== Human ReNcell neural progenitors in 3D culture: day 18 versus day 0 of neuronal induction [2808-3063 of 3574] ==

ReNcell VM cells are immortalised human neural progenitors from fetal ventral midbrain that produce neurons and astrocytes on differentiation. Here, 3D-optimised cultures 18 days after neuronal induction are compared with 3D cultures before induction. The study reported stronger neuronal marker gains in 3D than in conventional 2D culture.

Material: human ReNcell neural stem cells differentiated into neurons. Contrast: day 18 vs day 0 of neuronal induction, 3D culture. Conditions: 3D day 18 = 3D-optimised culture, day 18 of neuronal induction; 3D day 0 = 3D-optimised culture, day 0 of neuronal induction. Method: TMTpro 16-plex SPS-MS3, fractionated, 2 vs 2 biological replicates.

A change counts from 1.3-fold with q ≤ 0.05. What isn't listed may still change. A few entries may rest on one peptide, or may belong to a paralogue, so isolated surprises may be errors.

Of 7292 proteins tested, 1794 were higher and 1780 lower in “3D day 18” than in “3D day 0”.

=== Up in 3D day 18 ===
RPS6KC1 (Ribosomal protein S6 kinase delta-1): 1.5-fold, 2/2 agree; FLOT2 (Flotillin-2): 1.5-fold, 2/2 agree; CYFIP1 (Cytoplasmic FMR1-interacting protein 1): 1.5-fold, 2/2 agree; GIPC2 (PDZ domain-containing protein GIPC2): 1.5-fold, 2/2 agree; RIDA (2-iminobutanoate/2-iminopropanoate deaminase): 1.5-fold, 2/2 agree; NTPCR (Cancer-related nucleoside-triphosphatase): 1.5-fold, 2/2 agree; EXTL2 (Exostosin-like 2): 1.5-fold, 2/2 agree; CTSB (Cathepsin B): 1.5-fold, 2/2 agree; ABCC10 (ATP-binding cassette sub-family C member 10): 1.5-fold, 2/2 agree; ZNF627 (Zinc finger protein 627): 1.5-fold, 2/2 agree; PCYT2 (Ethanolamine-phosphate cytidylyltransferase): 1.5-fold, 2/2 agree; ACADSB (Short/branched chain specific acyl-CoA dehydrogenase, mitochondrial): 1.5-fold, 2/2 agree; ARF6 (ADP-ribosylation factor 6): 1.5-fold, 2/2 agree; HECTD3 (E3 ubiquitin-protein ligase HECTD3): 1.5-fold, 2/2 agree; NBAS (NBAS subunit of NRZ tethering complex): 1.5-fold, 2/2 agree; USP30 (Ubiquitin carboxyl-terminal hydrolase 30): 1.5-fold, 2/2 agree; MON2 (Protein MON2 homolog): 1.5-fold, 2/2 agree; TANGO6 (Transport and Golgi organization protein 6 homolog): 1.5-fold, 2/2 agree; SCRN1 (Secernin-1): 1.5-fold, 2/2 agree; TBC1D7 (TBC1 domain family member 7): 1.5-fold, 2/2 agree; MBLAC2 (Acyl-coenzyme A thioesterase MBLAC2): 1.5-fold, 2/2 agree; PLEKHH3 (Pleckstrin homology domain-containing family H member 3): 1.5-fold, 2/2 agree; PPP2R2D (Serine/threonine-protein phosphatase 2A 55 kDa regulatory subunit B delta isoform): 1.5-fold, 2/2 agree.
CAMLG (Guided entry of tail-anchored proteins factor CAMLG): 1.5-fold, 2/2 agree; SNX29 (Sorting nexin-29): 1.5-fold, 2/2 agree; SEC61A1 (Protein transport protein Sec61 subunit alpha isoform 1): 1.5-fold, 2/2 agree; RGS12 (Regulator of G-protein signaling 12): 1.5-fold, 2/2 agree; KRAS (GTPase KRas): 1.5-fold, 2/2 agree; RFK (Riboflavin kinase): 1.5-fold, 2/2 agree; AAAS (Aladin): 1.5-fold, 2/2 agree; DRG2 (Developmentally-regulated GTP-binding protein 2): 1.5-fold, 2/2 agree; PIP4K2C (Phosphatidylinositol 5-phosphate 4-kinase type-2 gamma): 1.5-fold, 2/2 agree; KLHL5 (Kelch-like protein 5): 1.5-fold, 2/2 agree; STRADA (STE20-related kinase adapter protein alpha): 1.5-fold, 2/2 agree; PRXL2B (Prostamide/prostaglandin F synthase): 1.5-fold, 2/2 agree; MLEC (Malectin): 1.5-fold, 2/2 agree; FBXL19 (F-box/LRR-repeat protein 19): 1.5-fold, 2/2 agree; ZW10 (Centromere/kinetochore protein zw10 homolog): 1.5-fold, 2/2 agree; ADGRL2 (Adhesion G protein-coupled receptor L2): 1.5-fold, 2/2 agree; SBF1 (Myotubularin-related protein 5): 1.5-fold, 2/2 agree; INPP5A (Inositol polyphosphate-5-phosphatase A): 1.5-fold, 2/2 agree; CCDC22 (Coiled-coil domain-containing protein 22): 1.5-fold, 2/2 agree; SLC33A1 (Acetyl-coenzyme A transporter 1): 1.5-fold, 2/2 agree; STK38L (Serine/threonine-protein kinase 38-like): 1.5-fold, 2/2 agree; TRAPPC12 (Trafficking protein particle complex subunit 12): 1.5-fold, 2/2 agree; SGPL1 (Sphingosine-1-phosphate lyase 1): 1.5-fold, 2/2 agree.
HGH1 (Protein HGH1 homolog): 1.5-fold, 2/2 agree; ADAM10 (Disintegrin and metalloproteinase domain-containing protein 10): 1.5-fold, 2/2 agree; RALBP1 (RalA-binding protein 1): 1.4-fold, 2/2 agree; PHB2 (Prohibitin-2): 1.4-fold, 2/2 agree; SPG11 (Spatacsin): 1.4-fold, 2/2 agree; DALRD3 (DALR anticodon-binding domain-containing protein 3): 1.4-fold, 2/2 agree; ETHE1 (Persulfide dioxygenase ETHE1, mitochondrial): 1.4-fold, 2/2 agree; CCDC97 (Coiled-coil domain-containing protein 97): 1.4-fold, 2/2 agree; FHOD3 (FH1/FH2 domain-containing protein 3): 1.4-fold, 2/2 agree; DPY19L1 (Protein C-mannosyl-transferase DPY19L1): 1.4-fold, 2/2 agree; TOM1L1 (TOM1-like protein 1): 1.4-fold, 2/2 agree; RAB7A (Ras-related protein Rab-7a): 1.4-fold, 2/2 agree; UBA6 (Ubiquitin-like modifier-activating enzyme 6): 1.4-fold, 2/2 agree; TMED9 (Transmembrane emp24 domain-containing protein 9): 1.4-fold, 2/2 agree; ALG9 (Alpha-1,2-mannosyltransferase ALG9): 1.4-fold, 2/2 agree; EPB41L5 (Band 4.1-like protein 5): 1.4-fold, 2/2 agree; ACVR1 (Activin receptor type-1): 1.4-fold, 2/2 agree; NIT1 (Deaminated glutathione amidase): 1.4-fold, 2/2 agree; CGRRF1 (Cell growth regulator with RING finger domain protein 1): 1.4-fold, 2/2 agree; CTBP1 (C-terminal-binding protein 1): 1.4-fold, 2/2 agree; ARHGAP5 (Rho GTPase-activating protein 5): 1.4-fold, 2/2 agree; ARAF (Serine/threonine-protein kinase A-Raf): 1.4-fold, 2/2 agree; SARDH (Sarcosine dehydrogenase, mitochondrial): 1.4-fold, 2/2 agree.
CACHD1 (VWFA and cache domain-containing protein 1): 1.4-fold, 2/2 agree; ALS2 (Alsin): 1.4-fold, 2/2 agree; GRHPR (Glyoxylate reductase/hydroxypyruvate reductase): 1.4-fold, 2/2 agree; IFT70B (Intraflagellar transport protein 70B): 1.4-fold, 2/2 agree; OSGEPL1 (tRNA N6-adenosine threonylcarbamoyltransferase, mitochondrial): 1.4-fold, 2/2 agree; RBBP9 (Serine hydrolase RBBP9): 1.4-fold, 2/2 agree; FLAD1 (FAD synthase): 1.4-fold, 2/2 agree; HS1BP3 (HCLS1-binding protein 3): 1.4-fold, 2/2 agree; STARD3 (StAR-related lipid transfer protein 3): 1.4-fold, 2/2 agree; SENP8 (Sentrin-specific protease 8): 1.4-fold, 2/2 agree; PELP1 (Proline-, glutamic acid- and leucine-rich protein 1): 1.4-fold, 2/2 agree; FAM185A (Protein FAM185A): 1.4-fold, 2/2 agree; LYN (Tyrosine-protein kinase Lyn): 1.4-fold, 2/2 agree; TCTN2 (Tectonic-2): 1.4-fold, 2/2 agree; TUBA4A (Tubulin alpha-4A chain): 1.4-fold, 2/2 agree; TBC1D9B (TBC1 domain family member 9B): 1.4-fold, 2/2 agree; C8orf82 (UPF0598 protein C8orf82): 1.4-fold, 2/2 agree; GATD3 (Glutamine amidotransferase-like class 1 domain-containing protein 3, mitochondrial): 1.4-fold, 2/2 agree; SAR1A (Small COPII coat GTPase SAR1A): 1.4-fold, 2/2 agree; SLC25A3 (Solute carrier family 25 member 3): 1.4-fold, 2/2 agree; SIRT5 (NAD-dependent protein deacylase sirtuin-5, mitochondrial): 1.4-fold, 2/2 agree; NUP155 (Nuclear pore complex protein Nup155): 1.4-fold, 2/2 agree; HEXB (Beta-hexosaminidase subunit beta): 1.4-fold, 2/2 agree.
VDAC3 (Non-selective voltage-gated ion channel VDAC3): 1.4-fold, 2/2 agree; COMMD3 (COMM domain-containing protein 3): 1.4-fold, 2/2 agree; LIMCH1 (LIM and calponin homology domains-containing protein 1): 1.4-fold, 2/2 agree; PDK1 ([Pyruvate dehydrogenase (acetyl-transferring)] kinase isozyme 1, mitochondrial): 1.4-fold, 2/2 agree; FARP2 (FERM, ARHGEF and pleckstrin domain-containing protein 2): 1.4-fold, 2/2 agree; SPNS1 (Protein spinster homolog 1): 1.4-fold, 2/2 agree; SLC25A5 (ADP/ATP translocase 2): 1.4-fold, 2/2 agree; RNF185 (E3 ubiquitin-protein ligase RNF185): 1.4-fold, 2/2 agree; ABHD5 (1-acylglycerol-3-phosphate O-acyltransferase ABHD5): 1.4-fold, 2/2 agree; PKD2 (Polycystin-2): 1.4-fold, 2/2 agree; SARS2 (Serine--tRNA ligase, mitochondrial): 1.4-fold, 2/2 agree; DROSHA (Ribonuclease 3): 1.4-fold, 2/2 agree; INPPL1 (Phosphatidylinositol 3,4,5-trisphosphate 5-phosphatase 2): 1.4-fold, 2/2 agree; ANXA4 (Annexin A4): 1.4-fold, 2/2 agree; SAMHD1 (Deoxynucleoside triphosphate triphosphohydrolase SAMHD1): 1.4-fold, 2/2 agree; GALE (UDP-glucose 4-epimerase): 1.4-fold, 2/2 agree; POR (NADPH--cytochrome P450 reductase): 1.4-fold, 2/2 agree; PLOD2 (Procollagen-lysine,2-oxoglutarate 5-dioxygenase 2): 1.4-fold, 2/2 agree; SNX17 (Sorting nexin-17): 1.4-fold, 2/2 agree; RWDD3 (RWD domain-containing protein 3): 1.4-fold, 2/2 agree; DNAJC13 (DnaJ homolog subfamily C member 13): 1.4-fold, 2/2 agree; PIGA (Phosphatidylinositol N-acetylglucosaminyltransferase subunit A): 1.4-fold, 2/2 agree; NRP1 (Neuropilin-1): 1.4-fold, 2/2 agree.
TMCO3 (Transmembrane and coiled-coil domain-containing protein 3): 1.4-fold, 2/2 agree; PTGR3 (Prostaglandin reductase 3): 1.4-fold, 2/2 agree; RPL10 (Large ribosomal subunit protein uL16): 1.4-fold, 2/2 agree; NUDT6 (Nucleoside diphosphate-linked moiety X motif 6): 1.4-fold, 2/2 agree; TRIM22 (E3 ubiquitin-protein ligase TRIM22): 1.4-fold, 2/2 agree; ARHGAP1 (Rho GTPase-activating protein 1): 1.4-fold, 2/2 agree; DPAGT1 (UDP-N-acetylglucosamine--dolichyl-phosphate N-acetylglucosaminephosphotransferase): 1.4-fold, 2/2 agree; ARL15 (ADP-ribosylation factor-like protein 15): 1.4-fold, 2/2 agree; TTPAL (Alpha-tocopherol transfer protein-like): 1.4-fold, 2/2 agree; MIB1 (E3 ubiquitin-protein ligase MIB1): 1.4-fold, 2/2 agree; ACAA2 (3-ketoacyl-CoA thiolase, mitochondrial): 1.4-fold, 2/2 agree; CSNK1E (Casein kinase I isoform epsilon): 1.4-fold, 2/2 agree; SERPING1 (Plasma protease C1 inhibitor): 1.4-fold, 2/2 agree.

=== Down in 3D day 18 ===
SUPT6H (Transcription elongation factor SPT6): 1.5-fold, 2/2 agree; RBFA (Putative ribosome-binding factor A, mitochondrial): 1.5-fold, 2/2 agree; MTRR (Methionine synthase reductase): 1.5-fold, 2/2 agree; POLD2 (DNA polymerase delta subunit 2): 1.5-fold, 2/2 agree; TACC2 (Transforming acidic coiled-coil-containing protein 2): 1.5-fold, 2/2 agree; ZBTB33 (Transcriptional regulator Kaiso): 1.5-fold, 2/2 agree; DDX27 (Probable ATP-dependent RNA helicase DDX27): 1.5-fold, 2/2 agree; COX7B (Cytochrome c oxidase subunit 7B, mitochondrial): 1.4-fold, 2/2 agree; FADS1 (Acyl-CoA (8-3)-desaturase): 1.4-fold, 2/2 agree; LZTFL1 (Leucine zipper transcription factor-like protein 1): 1.4-fold, 2/2 agree; EIF4E2 (Eukaryotic translation initiation factor 4E type 2): 1.4-fold, 2/2 agree; RPL24 (Large ribosomal subunit protein eL24): 1.4-fold, 2/2 agree; NGEF (Ephexin-1): 1.4-fold, 2/2 agree; BMS1 (Ribosome biogenesis protein BMS1 homolog): 1.4-fold, 2/2 agree; RBBP5 (Retinoblastoma-binding protein 5): 1.4-fold, 2/2 agree; CHMP4A (Charged multivesicular body protein 4a): 1.4-fold, 2/2 agree; MZT2B (Mitotic-spindle organizing protein 2B): 1.4-fold, 2/2 agree; PLOD3 (Multifunctional procollagen lysine hydroxylase and glycosyltransferase LH3): 1.4-fold, 2/2 agree; RPL26L1 (Ribosomal protein uL24-like): 1.4-fold, 2/2 agree.
ISY1 (Pre-mRNA-splicing factor ISY1 homolog): 1.4-fold, 2/2 agree; USF2 (Upstream stimulatory factor 2): 1.4-fold, 2/2 agree; CDK2 (Cyclin-dependent kinase 2): 1.4-fold, 2/2 agree; MAT2A (S-adenosylmethionine synthase isoform type-2): 1.4-fold, 2/2 agree; PSMD9 (26S proteasome non-ATPase regulatory subunit 9): 1.4-fold, 2/2 agree; ZNF462 (Zinc finger protein 462): 1.4-fold, 2/2 agree; AKR1B1 (Aldo-keto reductase family 1 member B1): 1.4-fold, 2/2 agree; CAMK4 (Calcium/calmodulin-dependent protein kinase type IV): 1.4-fold, 2/2 agree; AAR2 (Protein AAR2 homolog): 1.4-fold, 2/2 agree; RUNX1 (Runt-related transcription factor 1): 1.4-fold, 2/2 agree; RASSF8 (Ras association domain-containing protein 8): 1.4-fold, 2/2 agree; TRMT6 (tRNA (adenine(58)-N(1))-methyltransferase non-catalytic subunit TRM6): 1.4-fold, 2/2 agree; USP7 (Ubiquitin carboxyl-terminal hydrolase 7): 1.4-fold, 2/2 agree; ZCRB1 (Zinc finger CCHC-type and RNA-binding motif-containing protein 1): 1.4-fold, 2/2 agree; SERPINE2 (Glia-derived nexin): 1.4-fold, 2/2 agree; LENG9 (Leukocyte receptor cluster member 9): 1.4-fold, 2/2 agree; GADD45A (Growth arrest and DNA damage-inducible protein GADD45 alpha): 1.4-fold, 2/2 agree; C18orf21 (UPF0711 protein C18orf21): 1.4-fold, 2/2 agree; LIMA1 (LIM domain and actin-binding protein 1): 1.4-fold, 2/2 agree.
PPWD1 (Peptidylprolyl isomerase domain and WD repeat-containing protein 1): 1.4-fold, 2/2 agree; PPP3CC (Serine/threonine-protein phosphatase 2B catalytic subunit gamma isoform): 1.4-fold, 2/2 agree; TBC1D22A (TBC1 domain family member 22A): 1.4-fold, 2/2 agree; PPAT (Amidophosphoribosyltransferase): 1.4-fold, 2/2 agree; F2R (Proteinase-activated receptor 1): 1.4-fold, 2/2 agree; ARFIP1 (Arfaptin-1): 1.4-fold, 2/2 agree; TBRG4 (FAST kinase domain-containing protein 4): 1.4-fold, 2/2 agree; RABEPK (Rab9 effector protein with kelch motifs): 1.4-fold, 2/2 agree; GCC2 (GRIP and coiled-coil domain-containing protein 2): 1.4-fold, 2/2 agree; HPS5 (BLOC-2 complex member HPS5): 1.4-fold, 2/2 agree; RPS23 (Small ribosomal subunit protein uS12): 1.4-fold, 2/2 agree; WDR82 (WD repeat-containing protein 82): 1.4-fold, 2/2 agree; SRRT (Serrate RNA effector molecule homolog): 1.4-fold, 2/2 agree; CDK9 (Cyclin-dependent kinase 9): 1.4-fold, 2/2 agree; EIF4G1 (Eukaryotic translation initiation factor 4 gamma 1): 1.4-fold, 2/2 agree; FHL2 (Four and a half LIM domains protein 2): 1.4-fold, 2/2 agree; LRRC20 (Leucine-rich repeat-containing protein 20): 1.4-fold, 2/2 agree; PARG (Poly(ADP-ribose) glycohydrolase): 1.4-fold, 2/2 agree; FAM114A1 (Protein NOXP20): 1.4-fold, 2/2 agree.
COQ8B (Atypical kinase COQ8B, mitochondrial): 1.4-fold, 2/2 agree; LONRF2 (LON peptidase N-terminal domain and RING finger protein 2): 1.4-fold, 2/2 agree; PAF1 (RNA polymerase II-associated factor 1 homolog): 1.4-fold, 2/2 agree; PPP4R2 (Serine/threonine-protein phosphatase 4 regulatory subunit 2): 1.4-fold, 2/2 agree; ZBED4 (Zinc finger BED domain-containing protein 4): 1.4-fold, 2/2 agree; PUM3 (Pumilio homolog 3): 1.4-fold, 2/2 agree; EFHC1 (EF-hand domain-containing protein 1): 1.4-fold, 2/2 agree; ZNF22 (Zinc finger protein 22): 1.4-fold, 2/2 agree; DCP1A (mRNA-decapping enzyme 1A): 1.4-fold, 2/2 agree; PBDC1 (Protein PBDC1): 1.4-fold, 2/2 agree; HMG20A (High mobility group protein 20A): 1.4-fold, 2/2 agree; AHNAK2 (Protein AHNAK2): 1.4-fold, 2/2 agree; FRA10AC1 (Protein FRA10AC1): 1.4-fold, 2/2 agree; PODXL (Podocalyxin): 1.4-fold, 2/2 agree; UNK (RING finger protein unkempt homolog): 1.4-fold, 2/2 agree; MIEN1 (Migration and invasion enhancer 1): 1.4-fold, 2/2 agree; RSU1 (Ras suppressor protein 1): 1.4-fold, 2/2 agree; POLD1 (DNA polymerase delta catalytic subunit): 1.4-fold, 2/2 agree; ZDHHC13 (Palmitoyltransferase ZDHHC13): 1.4-fold, 2/2 agree.
SFT2D3 (Vesicle transport protein SFT2C): 1.4-fold, 2/2 agree; SEC23B (Protein transport protein Sec23B): 1.4-fold, 2/2 agree; VRK3 (Serine/threonine-protein kinase VRK3): 1.4-fold, 2/2 agree; CWF19L2 (CWF19-like protein 2): 1.4-fold, 2/2 agree; SNU13 (NHP2-like protein 1): 1.4-fold, 2/2 agree; GTPBP10 (GTP-binding protein 10): 1.4-fold, 2/2 agree; CREBBP (CREB-binding protein): 1.4-fold, 2/2 agree; ATRIP (ATR-interacting protein): 1.4-fold, 2/2 agree; DDX17 (Probable ATP-dependent RNA helicase DDX17): 1.4-fold, 2/2 agree; LYPLA1 (Acyl-protein thioesterase 1): 1.4-fold, 2/2 agree; NANS (N-acetylneuraminate-9-phosphate synthase): 1.4-fold, 2/2 agree; POLR1A (DNA-directed RNA polymerase I subunit RPA1): 1.4-fold, 2/2 agree; KCTD20 (BTB/POZ domain-containing protein KCTD20): 1.4-fold, 2/2 agree; KARS1 (Lysine--tRNA ligase): 1.4-fold, 2/2 agree; ACTL6A (Actin-like protein 6A): 1.4-fold, 2/2 agree; KYAT1 (Kynurenine--oxoglutarate transaminase 1): 1.4-fold, 2/2 agree; CIB1 (Calcium and integrin-binding protein 1): 1.4-fold, 2/2 agree; CHURC1 (Protein Churchill): 1.4-fold, 2/2 agree; IPO4 (Importin-4): 1.4-fold, 2/2 agree.
XPNPEP3 (Xaa-Pro aminopeptidase 3): 1.4-fold, 2/2 agree; EIF3K (Eukaryotic translation initiation factor 3 subunit K): 1.4-fold, 2/2 agree; UBE3A (Ubiquitin-protein ligase E3A): 1.4-fold, 2/2 agree; XRN1 (5'-3' exoribonuclease 1): 1.4-fold, 2/2 agree; PKN2 (Serine/threonine-protein kinase N2): 1.4-fold, 2/2 agree; ALG5 (Dolichyl-phosphate beta-glucosyltransferase): 1.4-fold, 2/2 agree; NOL8 (Nucleolar protein 8): 1.4-fold, 2/2 agree; MRPS18B (Small ribosomal subunit protein mS40): 1.4-fold, 2/2 agree; ARHGAP31 (Rho GTPase-activating protein 31): 1.4-fold, 2/2 agree; ZBTB43 (Zinc finger and BTB domain-containing protein 43): 1.4-fold, 2/2 agree; MAPRE1 (Microtubule-associated protein RP/EB family member 1): 1.4-fold, 2/2 agree; IL6ST (Interleukin-6 receptor subunit beta): 1.4-fold, 2/2 agree; HELZ (Probable helicase with zinc finger domain): 1.4-fold, 2/2 agree; OGFR (Opioid growth factor receptor): 1.4-fold, 2/2 agree; RPS13 (Small ribosomal subunit protein uS15): 1.4-fold, 2/2 agree; YWHAB (14-3-3 protein beta/alpha): 1.4-fold, 2/2 agree; H4C1 (Histone H4): 1.4-fold, 2/2 agree; ZFYVE16 (Zinc finger FYVE domain-containing protein 16): 1.4-fold, 2/2 agree; EIF3J (Eukaryotic translation initiation factor 3 subunit J): 1.4-fold, 2/2 agree.
LIG4 (DNA ligase 4): 1.4-fold, 2/2 agree; SRSF9 (Serine/arginine-rich splicing factor 9): 1.4-fold, 2/2 agree; RPGRIP1L (Protein fantom): 1.4-fold, 2/2 agree; DEK (Protein DEK): 1.4-fold, 2/2 agree; DDA1 (DET1- and DDB1-associated protein 1): 1.4-fold, 2/2 agree; LPCAT4 (Lysophospholipid acyltransferase LPCAT4): 1.4-fold, 2/2 agree; SUPT16H (FACT complex subunit SPT16): 1.4-fold, 2/2 agree; YME1L1 (ATP-dependent zinc metalloprotease YME1L1): 1.4-fold, 2/2 agree; NRDC (Nardilysin): 1.4-fold, 2/2 agree; ERCC6L (DNA excision repair protein ERCC-6-like): 1.4-fold, 2/2 agree; ATR (Serine/threonine-protein kinase ATR): 1.4-fold, 2/2 agree; ACAD10 (Acyl-CoA dehydrogenase family member 10): 1.4-fold, 2/2 agree; PLEKHG2 (Pleckstrin homology domain-containing family G member 2): 1.4-fold, 2/2 agree; LRIF1 (Ligand-dependent nuclear receptor-interacting factor 1): 1.4-fold, 2/2 agree.